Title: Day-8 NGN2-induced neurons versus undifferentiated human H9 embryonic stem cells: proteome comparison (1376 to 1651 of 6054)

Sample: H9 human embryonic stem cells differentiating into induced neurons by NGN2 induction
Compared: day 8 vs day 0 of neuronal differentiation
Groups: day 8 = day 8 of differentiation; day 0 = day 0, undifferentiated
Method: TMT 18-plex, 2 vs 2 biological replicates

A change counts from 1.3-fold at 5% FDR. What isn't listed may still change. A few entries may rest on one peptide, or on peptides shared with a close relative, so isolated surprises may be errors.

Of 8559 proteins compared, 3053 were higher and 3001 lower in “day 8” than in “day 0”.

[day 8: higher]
Protein phosphatase Slingshot homolog 1 (SSH1) [Q8WYL5]; 3.5x
Oxysterol-binding protein-related protein 7 (OSBPL7) [Q9BZF2]; 3.5x
Ubiquitin-protein ligase E3B (UBE3B) [Q7Z3V4]; 3.5x
Protein O-mannosyl-transferase TMTC4 (TMTC4) [Q5T4D3]; 3.5x
Very large A-kinase anchor protein (CRYBG3) [Q68DQ2]; 3.5x
WAS/WASL-interacting protein family member 1 (WIPF1) [O43516]; 3.5x
Delta(14)-sterol reductase TM7SF2 (TM7SF2) [O76062]; 3.5x
Serine/threonine-protein kinase RIO3 (RIOK3) [O14730]; 3.5x
Tyrosine-protein kinase Fer (FER) [P16591]; 3.5x
Tubulin beta-4A chain (TUBB4A) [P04350]; 3.4x
Signal peptidase complex catalytic subunit SEC11C (SEC11C) [Q9BY50]; 3.4x
Transmembrane protein 62 (TMEM62) [Q0P6H9]; 3.4x
Mitochondrial adenyl nucleotide antiporter SLC25A25 (SLC25A25) [Q6KCM7]; 3.4x
1-acyl-sn-glycerol-3-phosphate acyltransferase beta (AGPAT2) [O15120]; 3.4x
Double-stranded RNA-specific editase B2 (ADARB2) [Q9NS39]; 3.4x
Ecotropic viral integration site 5 protein homolog (EVI5) [O60447]; 3.4x
Neuronal-specific septin-3 (SEPTIN3) [Q9UH03]; 3.4x
TRPM8 channel-associated factor 1 (TCAF1) [Q9Y4C2]; 3.4x
High mobility group protein B2 (HMGB2) [P26583]; 3.4x
Sodium/hydrogen exchanger 9 (SLC9A9) [Q8IVB4]; 3.4x
IQ motif and SEC7 domain-containing protein 1 (IQSEC1) [Q6DN90]; 3.4x
BAG family molecular chaperone regulator 1 (BAG1) [Q99933]; 3.4x
Alpha-mannosidase 2x (MAN2A2) [P49641]; 3.4x
EF-hand domain-containing protein D2 (EFHD2) [Q96C19]; 3.4x
GPI inositol-deacylase (PGAP1) [Q75T13]; 3.4x
Ankyrin repeat domain-containing protein 13A (ANKRD13A) [Q8IZ07]; 3.4x
Synaptopodin (SYNPO) [Q8N3V7]; 3.4x
C-type mannose receptor 2 (MRC2) [Q9UBG0]; 3.4x
Coronin-1A (CORO1A) [P31146]; 3.4x
Glucosamine-6-phosphate deaminase 2 (GNPDA2) [Q8TDQ7]; 3.4x
Single-stranded DNA-binding protein 4 (SSBP4) [Q9BWG4]; 3.4x
Ganglioside-induced differentiation-associated protein 1 (GDAP1) [Q8TB36]; 3.4x
Polycomb group RING finger protein 3 (PCGF3) [Q3KNV8]; 3.4x
Podocalyxin-like protein 2 (PODXL2) [Q9NZ53]; 3.4x
Voltage-dependent L-type calcium channel subunit beta-3 (CACNB3) [P54284]; 3.4x
[F-actin]-monooxygenase MICAL1 (MICAL1) [Q8TDZ2]; 3.4x
Thioredoxin-related transmembrane protein 4 (TMX4) [Q9H1E5]; 3.4x
Ester hydrolase C11orf54 (C11orf54) [Q9H0W9]; 3.4x
5'-nucleotidase domain-containing protein 2 (NT5DC2) [Q9H857]; 3.4x
Purine-rich element-binding protein gamma (PURG) [Q9UJV8]; 3.4x
Optineurin (OPTN) [Q96CV9]; 3.3x
Cadherin-2 (CDH2) [P19022]; 3.3x
DNA-binding protein RFXANK (RFXANK) [O14593]; 3.3x
Multiple coagulation factor deficiency protein 2 (MCFD2) [Q8NI22]; 3.3x
G-protein-signaling modulator 1 (GPSM1) [Q86YR5]; 3.3x
Syntaxin-2 (STX2) [P32856]; 3.3x
Core-binding factor subunit beta (CBFB) [Q13951]; 3.3x
C-myc promoter-binding protein (DENND4A) [Q7Z401]; 3.3x
Embryonal Fyn-associated substrate (EFS) [O43281]; 3.3x
E3 ubiquitin-protein ligase TRIM68 (TRIM68) [Q6AZZ1]; 3.3x
Kelch-like protein 42 (KLHL42) [Q9P2K6]; 3.3x
Protein PTHB1 (BBS9) [Q3SYG4]; 3.3x
Regulator of G-protein signaling 7 (RGS7) [P49802]; 3.3x
Melatonin-related receptor (GPR50) [Q13585]; 3.3x
SRC kinase signaling inhibitor 1 (SRCIN1) [Q9C0H9]; 3.3x
Active breakpoint cluster region-related protein (ABR) [Q12979]; 3.3x
Zinc finger TRAF-type-containing protein 1 (ZFTRAF1) [P0DTL6]; 3.3x
Small conductance calcium-activated potassium channel protein 3 (KCNN3) [Q9UGI6]; 3.3x
Kelch repeat and BTB domain-containing protein 11 (KBTBD11) [O94819]; 3.3x
Beta-centractin (ACTR1B) [P42025]; 3.3x
Coiled-coil domain-containing protein 22 (CCDC22) [O60826]; 3.3x
GRB2-associated-binding protein 2 (GAB2) [Q9UQC2]; 3.3x
Ragulator complex protein LAMTOR5 (LAMTOR5) [O43504]; 3.3x
Triple functional domain protein (TRIO) [O75962]; 3.3x
Trimeric intracellular cation channel type B (TMEM38B) [Q9NVV0]; 3.3x
readthrough, Cyclin N-terminal domain-containing protein (A0A6Q8PFP0); 3.3x
Phosphatidylinositol 4-phosphate 5-kinase type-1 gamma (PIP5K1C) [O60331]; 3.3x
Bis(monoacylglycero)phosphate synthase CLN5 (CLN5) [O75503]; 3.3x
DENN domain-containing protein 2A (DENND2A) [Q9ULE3]; 3.3x
NADPH:adrenodoxin oxidoreductase, mitochondrial (FDXR) [P22570]; 3.3x
Cytosolic 10-formyltetrahydrofolate dehydrogenase (ALDH1L1) [O75891]; 3.3x
Leucyl-cystinyl aminopeptidase (LNPEP) [Q9UIQ6]; 3.3x
Extracellular sulfatase Sulf-2 (SULF2) [Q8IWU5]; 3.3x
Histone H1.10 (H1-10) [Q92522]; 3.3x
Transcriptional activator MN1 (MN1) [Q10571]; 3.3x
3-oxoacyl-[acyl-carrier-protein] synthase, mitochondrial (OXSM) [Q9NWU1]; 3.3x
Charged multivesicular body protein 3 (CHMP3) [Q9Y3E7]; 3.2x
Phosphatidylcholine transfer protein (PCTP) [Q9UKL6]; 3.2x
Saccharopine dehydrogenase-like oxidoreductase (SCCPDH) [Q8NBX0]; 3.2x
Brain mitochondrial carrier protein 1 (SLC25A14) [O95258]; 3.2x
Sorting nexin-15 (SNX15) [Q9NRS6]; 3.2x
Cadherin-11 (CDH11) [P55287]; 3.2x
Protein DOP1B (DOP1B) [Q9Y3R5]; 3.2x
SUN domain-containing protein 2 (SUN2) [Q9UH99]; 3.2x
Ankyrin repeat and sterile alpha motif domain-containing protein 1B (ANKS1B) [Q7Z6G8]; 3.2x
Stromal membrane-associated protein 2 (SMAP2) [Q8WU79]; 3.2x
Semaphorin-6D (SEMA6D) [Q8NFY4]; 3.2x
Isoform of Q8NBT2, Kinetochore protein Spc24 (SPC24) [K7EMX1]; 3.2x
G protein-regulated inducer of neurite outgrowth 1 (GPRIN1) [Q7Z2K8]; 3.2x
LYR motif-containing protein 1 (LYRM1) [O43325]; 3.2x
T-complex protein 11-like protein 1 (TCP11L1) [Q9NUJ3]; 3.2x
Cytosolic endo-beta-N-acetylglucosaminidase (ENGASE) [Q8NFI3]; 3.2x
Adenylate cyclase type 9 (ADCY9) [O60503]; 3.2x
Small conductance calcium-activated potassium channel protein 1 (KCNN1) [Q92952]; 3.2x
BBSome complex member BBS5 (BBS5) [Q8N3I7]; 3.2x
Arpin (ARPIN) [Q7Z6K5]; 3.2x
Protein Hook homolog 3 (HOOK3) [Q86VS8]; 3.2x
Putative monooxygenase p33MONOX (KIAA1191) [Q96A73]; 3.2x
Protein O-mannosyl-transferase 1 (POMT1) [Q9Y6A1]; 3.2x
Dynein light chain 1, cytoplasmic (DYNLL1) [P63167]; 3.2x
Semaphorin-6B (SEMA6B) [Q9H3T3]; 3.2x
14 kDa phosphohistidine phosphatase (PHPT1) [Q9NRX4]; 3.2x
Thioredoxin-interacting protein (TXNIP) [Q9H3M7]; 3.2x
Calcium/calmodulin-dependent protein kinase type II subunit delta (CAMK2D) [Q13557]; 3.2x
Uncharacterized aarF domain-containing protein kinase 5 (ADCK5) [Q3MIX3]; 3.2x
Transmembrane protein 184C (TMEM184C) [Q9NVA4]; 3.2x
Hyccin 2 (HYCC2) [Q8IXS8]; 3.2x
TSC22 domain family protein 4 (TSC22D4) [Q9Y3Q8]; 3.2x
Pleckstrin homology domain-containing family G member 1 (PLEKHG1) [Q9ULL1]; 3.2x
Neuferricin (CYB5D2) [Q8WUJ1]; 3.2x
Voltage-dependent T-type calcium channel subunit alpha-1H (CACNA1H) [O95180]; 3.2x
Protein phosphatase 1 regulatory subunit 12B (PPP1R12B) [O60237]; 3.1x
Nucleobindin-2 (NUCB2) [P80303]; 3.1x
Phosphoribosyltransferase domain-containing protein 1 (PRTFDC1) [Q9NRG1]; 3.1x
Rab GTPase-binding effector protein 1 (RABEP1) [Q15276]; 3.1x
Membrane-associated phosphatidylinositol transfer protein 2 (PITPNM2) [Q9BZ72]; 3.1x
Coiled-coil domain-containing protein 93 (CCDC93) [Q567U6]; 3.1x
Growth/differentiation factor 11 (GDF11) [O95390]; 3.1x
Ubiquitin/ISG15-conjugating enzyme E2 L6 (UBE2L6) [O14933]; 3.1x
Liprin-alpha-3 (PPFIA3) [O75145]; 3.1x
Metallophosphoesterase MPPED2 (MPPED2) [Q15777]; 3.1x
TBC1 domain family member 24 (TBC1D24) [Q9ULP9]; 3.1x
Beta-1,3-glucosyltransferase (B3GLCT) [Q6Y288]; 3.1x
Plasminogen receptor (KT) (PLGRKT) [Q9HBL7]; 3.1x
BBSome complex member BBS7 (BBS7) [Q8IWZ6]; 3.1x
CD81 antigen (CD81) [P60033]; 3.1x
Ubiquitin-fold modifier-conjugating enzyme 1 (UFC1) [Q9Y3C8]; 3.1x
Cytochrome c oxidase subunit 2 (MT-CO2) [P00403]; 3.1x
Coiled-coil domain-containing protein 50 (CCDC50) [Q8IVM0]; 3.1x
Ectoderm-neural cortex protein 1 (ENC1) [O14682]; 3.1x
Serine/threonine-protein phosphatase 2B catalytic subunit gamma isoform (PPP3CC) [P48454]; 3.1x
Neural cell adhesion molecule L1 (L1CAM) [P32004]; 3.1x
Myocyte-specific enhancer factor 2A (MEF2A) [Q02078]; 3.1x
XK-related protein 6 (XKR6) [Q5GH73]; 3.1x
F-box only protein 41 (FBXO41) [Q8TF61]; 3.1x
Carbonic anhydrase 3 (CA3) [P07451]; 3.1x
SLIT and NTRK-like protein 5 (SLITRK5) [O94991]; 3.1x
PDZ domain-containing protein 2 (PDZD2) [O15018]; 3.1x

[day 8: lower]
RNA exonuclease 4 (REXO4) [Q9GZR2]; 3.2x
Protein aurora borealis (BORA) [Q6PGQ7]; 3.2x
DNA endonuclease RBBP8 (RBBP8) [Q99708]; 3.2x
Receptor-type tyrosine-protein phosphatase kappa (PTPRK) [Q15262]; 3.2x
Uridine-cytidine kinase 2 (UCK2) [Q9BZX2]; 3.2x
Vasorin (VASN) [Q6EMK4]; 3.2x
U3 small nucleolar ribonucleoprotein protein MPP10 (MPHOSPH10) [O00566]; 3.2x
PDZ and LIM domain protein 1 (PDLIM1) [O00151]; 3.2x
DNA (cytosine-5)-methyltransferase 1 (DNMT1) [P26358]; 3.2x
Stearoyl-CoA desaturase (SCD) [O00767]; 3.2x
U3 small nucleolar ribonucleoprotein protein IMP4 (IMP4) [Q96G21]; 3.2x
Ubiquitin carboxyl-terminal hydrolase 51 (USP51) [Q70EK9]; 3.2x
Nucleolar MIF4G domain-containing protein 1 (NOM1) [Q5C9Z4]; 3.2x
Gamma-taxilin (TXLNG) [Q9NUQ3]; 3.1x
Adhesion G-protein coupled receptor V1 (ADGRV1) [Q8WXG9]; 3.1x
WD repeat and HMG-box DNA-binding protein 1 (WDHD1) [O75717]; 3.1x
Kinesin-like protein KIF22 (KIF22) [Q14807]; 3.1x
Ras-related protein Rab-31 (RAB31) [Q13636]; 3.1x
Tetratricopeptide repeat protein 38 (TTC38) [Q5R3I4]; 3.1x
Pumilio homolog 3 (PUM3) [Q15397]; 3.1x
Isoform of Q6IQ23, Pleckstrin homology domain-containing family A member 7 (PLEKHA7) [E9PKC0]; 3.1x
Golgi phosphoprotein 3-like (GOLPH3L) [Q9H4A5]; 3.1x
Ribosyldihydronicotinamide dehydrogenase [quinone] (NQO2) [P16083]; 3.1x
Amino acid transporter heavy chain SLC3A2 (SLC3A2) [P08195]; 3.1x
Large ribosomal subunit protein uL29 (RPL35) [P42766]; 3.1x
GTPase Era, mitochondrial (ERAL1) [O75616]; 3.1x
ATP-dependent DNA helicase Q4 (RECQL4) [O94761]; 3.1x
CD2-associated protein (CD2AP) [Q9Y5K6]; 3.1x
Rap1 GTPase-activating protein 2 (RAP1GAP2) [Q684P5]; 3.1x
Transmembrane protein 135 (TMEM135) [Q86UB9]; 3.1x
Small kinetochore-associated protein (KNSTRN) [Q9Y448]; 3.1x
Caldesmon (CALD1) [Q05682]; 3.1x
UPF0488 protein C8orf33 (C8orf33) [Q9H7E9]; 3.1x
Calpain-1 catalytic subunit (CAPN1) [P07384]; 3.1x
Protein FAM76B (FAM76B) [Q5HYJ3]; 3.1x
G2/mitotic-specific cyclin-B2 (CCNB2) [O95067]; 3.1x
Beta-2-microglobulin (B2M) [P61769]; 3.1x
Acetyl-CoA carboxylase 1 (ACACA) [Q13085]; 3.1x
Ras-related protein R-Ras2 (RRAS2) [P62070]; 3.1x
Methylglutaconyl-CoA hydratase, mitochondrial (AUH) [Q13825]; 3.1x
Sodium bicarbonate cotransporter 3 (SLC4A7) [Q9Y6M7]; 3.1x
Ubiquitin-conjugating enzyme E2 S (UBE2S) [Q16763]; 3.1x
Rho guanine nucleotide exchange factor 10 (ARHGEF10) [O15013]; 3.1x
Carbonyl reductase [NADPH] 1 (CBR1) [P16152]; 3.1x
Protein Niban 2 (NIBAN2) [Q96TA1]; 3.1x
E3 ubiquitin/ISG15 ligase TRIM25 (TRIM25) [Q14258]; 3.1x
Protein THEMIS2 (THEMIS2) [Q5TEJ8]; 3.1x
Ribosome biogenesis protein WDR12 (WDR12) [Q9GZL7]; 3.1x
Zinc finger protein 496 (ZNF496) [Q96IT1]; 3.1x
Sodium- and chloride-dependent creatine transporter 1 (SLC6A8) [P48029]; 3.1x
Peptide deformylase, mitochondrial (PDF) [Q9HBH1]; 3.1x
U3 small nucleolar RNA-associated protein NOL7 (NOL7) [Q9UMY1]; 3.1x
DNA-(apurinic or apyrimidinic site) endonuclease 2 (APEX2) [Q9UBZ4]; 3.1x
Histone-lysine N-methyltransferase, H3 lysine-36 specific (NSD1) [Q96L73]; 3.1x
Activator of basal transcription 1 (ABT1) [Q9ULW3]; 3.1x
Small ribosomal subunit protein mS38 (AURKAIP1) [Q9NWT8]; 3.1x
Mitochondrial import inner membrane translocase subunit Tim17-A (TIMM17A) [Q99595]; 3.1x
Protein Aster-A (GRAMD1A) [Q96CP6]; 3.1x
Ras association domain-containing protein 3 (RASSF3) [Q86WH2]; 3x
Partitioning defective 6 homolog beta (PARD6B) [Q9BYG5]; 3x
Transducin beta-like protein 3 (TBL3) [Q12788]; 3x
tRNA (cytosine(38)-C(5))-methyltransferase (TRDMT1) [O14717]; 3x
Serine/threonine-protein kinase Nek2 (NEK2) [P51955]; 3x
Probable carboxypeptidase X1 (CPXM1) [Q96SM3]; 3x
Centrosomal protein 43 (CEP43) [O95684]; 3x
Proteasome subunit beta type-9 (PSMB9) [P28065]; 3x
Zinc finger C3H1 domain-containing protein (ZFC3H1) [O60293]; 3x
Bifunctional 3'-5' exonuclease/ATP-dependent helicase WRN (WRN) [Q14191]; 3x
RANBP2-like and GRIP domain-containing protein 5/6 (RGPD5) [Q99666]; 3x
Protein downstream neighbor of Son (DONSON) [Q9NYP3]; 3x
Aladin (AAAS) [Q9NRG9]; 3x
Arginine/serine-rich coiled-coil protein 2 (RSRC2) [Q7L4I2]; 3x
E3 ubiquitin-protein ligase RFWD3 (RFWD3) [Q6PCD5]; 3x
Little elongation complex subunit 2 (ICE2) [Q659A1]; 3x
Pyridoxal-dependent decarboxylase domain-containing protein 1 (PDXDC1) [Q6P996]; 3x
Surfeit locus protein 6 (SURF6) [O75683]; 3x
F-box only protein 17 (FBXO17) [Q96EF6]; 3x
Rab11 family-interacting protein 1 (RAB11FIP1) [Q6WKZ4]; 3x
Methionine synthase reductase (MTRR) [Q9UBK8]; 3x
Sodium-dependent multivitamin transporter (SLC5A6) [Q9Y289]; 3x
ATP-binding cassette sub-family F member 2 (ABCF2) [Q9UG63]; 3x
Plastin-3 (PLS3) [P13797]; 3x
Centromere protein Q (CENPQ) [Q7L2Z9]; 3x
Protein Jade-1 (JADE1) [Q6IE81]; 3x
1-phosphatidylinositol 4,5-bisphosphate phosphodiesterase gamma-2 (PLCG2) [P16885]; 3x
pre-rRNA 2'-O-ribose RNA methyltransferase FTSJ3 (FTSJ3) [Q8IY81]; 3x
Lysine-specific demethylase 2B (KDM2B) [Q8NHM5]; 3x
PCNA-associated factor (PCLAF) [Q15004]; 3x
Dystroglycan 1 (DAG1) [Q14118]; 3x
Vasculin (GPBP1) [Q86WP2]; 3x
Mitochondrial fission process protein 1 (MTFP1) [Q9UDX5]; 3x
Kelch repeat and BTB domain-containing protein 8 (KBTBD8) [Q8NFY9]; 3x
ATPase family AAA domain-containing protein 3B (ATAD3B) [Q5T9A4]; 3x
PDZ and LIM domain protein 7 (PDLIM7) [Q9NR12]; 3x
Adenylate kinase isoenzyme 6 (AK6) [Q9Y3D8]; 3x
Neugrin (NGRN) [Q9NPE2]; 3x
H/ACA ribonucleoprotein complex subunit 1 (GAR1) [Q9NY12]; 3x
Suppressor of SWI4 1 homolog (PPAN) [Q9NQ55]; 3x
Delta(24)-sterol reductase (DHCR24) [Q15392]; 2.9x
E3 SUMO-protein ligase RanBP2 (RANBP2) [P49792]; 2.9x
Tubulin epsilon and delta complex protein 1 (TEDC1) [Q86SX3]; 2.9x
Probable U3 small nucleolar RNA-associated protein 11 (UTP11) [Q9Y3A2]; 2.9x
Meiosis-specific nuclear structural protein 1 (MNS1) [Q8NEH6]; 2.9x
Actin-related protein 2/3 complex subunit 1B (ARPC1B) [O15143]; 2.9x
Unhealthy ribosome biogenesis protein 2 homolog (URB2) [Q14146]; 2.9x
Lysosomal acid lipase/cholesteryl ester hydrolase (LIPA) [P38571]; 2.9x
Serine/arginine-rich splicing factor 11 (SRSF11) [Q05519]; 2.9x
Smoothelin (SMTN) [P53814]; 2.9x
Metastasis-associated protein MTA3 (MTA3) [Q9BTC8]; 2.9x
Ephrin type-B receptor 4 (EPHB4) [P54760]; 2.9x
Tyrosine-protein kinase Lyn (LYN) [P07948]; 2.9x
Choline dehydrogenase, mitochondrial (CHDH) [Q8NE62]; 2.9x
ATP-dependent RNA helicase DDX3X (DDX3X) [O00571]; 2.9x
Influenza virus NS1A-binding protein (IVNS1ABP) [Q9Y6Y0]; 2.9x
Integrin alpha-3 (ITGA3) [P26006]; 2.9x
DnaJ homolog subfamily C member 2 (DNAJC2) [Q99543]; 2.9x
NFATC2-interacting protein (NFATC2IP) [Q8NCF5]; 2.9x
Peroxisome assembly protein 26 (PEX26) [Q7Z412]; 2.9x
Ribosomal RNA processing protein 36 homolog (RRP36) [Q96EU6]; 2.9x
Acyl-CoA 6-desaturase (FADS2) [O95864]; 2.9x
RNA 2'-O-methyltransferase FBLL1 (FBLL1) [A6NHQ2]; 2.9x
Chromodomain-helicase-DNA-binding protein 1 (CHD1) [O14646]; 2.9x
Protein numb homolog (NUMB) [P49757]; 2.9x
Large ribosomal subunit protein eL32 (RPL32) [P62910]; 2.9x
Kinesin light chain 3 (KLC3) [Q6P597]; 2.9x
TNFAIP3-interacting protein 2 (TNIP2) [Q8NFZ5]; 2.9x
Exonuclease 1 (EXO1) [Q9UQ84]; 2.9x
Amyloid-beta precursor protein (APP) [P05067]; 2.9x
Synaptogyrin-2 (SYNGR2) [O43760]; 2.9x
E3 ubiquitin-protein ligase TRIM11 (TRIM11) [Q96F44]; 2.9x
Mitochondrial amidoxime reducing component 2 (MTARC2) [Q969Z3]; 2.9x
ATP-binding cassette sub-family C member 5 (ABCC5) [O15440]; 2.9x
Probable methyltransferase-like protein 25 (METTL25) [Q8N6Q8]; 2.9x
Holliday junction recognition protein (HJURP) [Q8NCD3]; 2.9x
FERM domain-containing protein 8 (FRMD8) [Q9BZ67]; 2.9x
Golgi membrane protein 1 (GOLM1) [Q8NBJ4]; 2.9x
RRP12-like protein (RRP12) [Q5JTH9]; 2.9x
FYVE, RhoGEF and PH domain-containing protein 5 (FGD5) [Q6ZNL6]; 2.9x